APZ42_027244 – Gamma-adducin in Daphnia magna

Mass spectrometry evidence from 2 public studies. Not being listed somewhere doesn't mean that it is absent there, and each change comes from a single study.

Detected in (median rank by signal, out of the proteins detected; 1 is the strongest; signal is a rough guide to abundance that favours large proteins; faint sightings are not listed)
• whole organism [rank 270 of 2300 (1 study)]
• whole body [rank 830 of 4400 (1 study)]
• gut [rank 1000 of 5000 (1 study)]